Title: susD Starch-binding protein SusD in Bacteroides thetaiotaomicron

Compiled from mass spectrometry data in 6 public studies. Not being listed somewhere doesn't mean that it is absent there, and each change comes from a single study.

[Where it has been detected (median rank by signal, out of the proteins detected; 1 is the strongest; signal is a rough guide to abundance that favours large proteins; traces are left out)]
• cultured cells (Bacteroides thetaiotaomicron with Agathobacter rectalis): rank 150 of 2000 (1 study)
• cultured cells: rank 790 of 2000 (3 studies, 160 to 1100)

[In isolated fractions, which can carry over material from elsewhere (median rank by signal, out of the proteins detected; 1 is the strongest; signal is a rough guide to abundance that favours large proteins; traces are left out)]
• cultured cells, outer membrane vesicles: rank 130 of 760 (1 study)
• cultured cells, membranes: rank 770 of 3200 (1 study)

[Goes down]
• egg-white protein vs yeast protein as sole carbon source [Bacteroides thetaiotaomicron VPI-5482 cultures in minimal medium]: 6.7× (n=4)
• glucose-6-phosphate dehydrogenase (BT1221) deletion vs wild type [outer membrane vesicles from cultures of Bacteroides thetaiotaomicron VPI-5482]: 2.3× (n=5)
• BT1221 (G6PDH) deletion vs wild type [whole cells of Bacteroides thetaiotaomicron VPI-5482]: 2.1× (n=6)